== comK (Competence transcription factor), Staphylococcus aureus ==

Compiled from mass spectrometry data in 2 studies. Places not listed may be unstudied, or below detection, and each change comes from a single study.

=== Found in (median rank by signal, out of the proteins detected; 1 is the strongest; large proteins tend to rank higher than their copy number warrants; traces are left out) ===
cultured cells; rank 1200 of 1900 (1 study)

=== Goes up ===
500 µM 2,2-dipyridyl (6 h) vs untreated — Staphylococcus aureus USA300 LAC wild-type cells grown in TSB — 8.4x (n=3)

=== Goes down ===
16 h vs 3 h of growth — cells of Staphylococcus aureus USA300 LAC grown in TSB — 1.5x (n=4)